At1g77530 (O-methyltransferase family protein) in Arabidopsis thaliana

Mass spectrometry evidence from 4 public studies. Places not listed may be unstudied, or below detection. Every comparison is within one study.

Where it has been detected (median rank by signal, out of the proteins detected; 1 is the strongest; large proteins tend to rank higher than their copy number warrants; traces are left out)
root: rank 1900 of 7600 (3 studies, 1200 to 4400)

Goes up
Arabidopsis thaliana Col-0 plants; nitrogen starvation vs control with nitrogen: 31x (n=4)
Arabidopsis thaliana plants; nitrogen starvation vs control with nitrogen, in atg5 knockout: 15x (n=4)
Arabidopsis thaliana plants; nitrogen starvation vs control with nitrogen, in atg7 knockout: 9.2x (n=4)
Arabidopsis thaliana plants; nitrogen starvation vs control with nitrogen, in atg8 nine-gene mutant: 4.8x (n=4)

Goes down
roots of 11-day-old Arabidopsis thaliana seedlings; 10 mM KNO3 vs 1 mM KNO3, in Col-0 wild type: 2.1x (n=4)